Title: PF3D7_0818900 – Heat shock 70 kDa protein, Plasmodium falciparum

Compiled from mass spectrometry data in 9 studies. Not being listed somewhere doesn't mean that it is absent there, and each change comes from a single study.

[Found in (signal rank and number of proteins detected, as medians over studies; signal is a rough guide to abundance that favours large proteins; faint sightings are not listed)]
- cultured cells | rank 4 of 3500 (3 studies, 1 to 13)
- gametocytes | rank 11 of 4300 (1 study)
- asexual blood stage (Plasmodium falciparum with Homo sapiens) | rank 13 of 5900 (1 study)
- stage V gametocytes | rank 13 of 2300 (1 study)
- cultured cells (Plasmodium falciparum with Homo sapiens) | rank 28 of 2500 (1 study)

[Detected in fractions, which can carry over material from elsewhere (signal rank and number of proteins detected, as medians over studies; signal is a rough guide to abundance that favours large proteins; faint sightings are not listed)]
- gametocytes, 45-60% sucrose fraction | rank 31 of 1700 (1 study)
- gametocytes, 35-45% sucrose fraction | rank 46 of 1700 (1 study)
- gametocytes, 25-35% sucrose fraction | rank 53 of 1600 (1 study)

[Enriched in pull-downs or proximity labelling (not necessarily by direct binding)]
- PhIL1-BirA-GFP with biotin vs wild-type 3D7 with biotin [streptavidin pull-downs from Plasmodium falciparum PfPhIL1-BirA-GFP blood-stage parasites vs streptavidin pull-downs from Plasmodium falciparum 3D7 blood-stage parasites]: 2.2x (n=2)
- PhIL1-BirA-GFP with biotin vs wild-type 3D7 with biotin [streptavidin pull-downs from Plasmodium falciparum PfPhIL1-BirA-GFP blood-stage parasites, biotinylated peptide eluate vs streptavidin pull-downs from Plasmodium falciparum 3D7 blood-stage parasites, biotinylated peptide eluate]: 2.1x (n=2)
- Pfs230-FLAG pull-down vs wild-type (untagged) pull-down [anti-FLAG pull-downs from stage V gametocytes of Plasmodium falciparum NF54/iGP2]: 2.1x (n=3)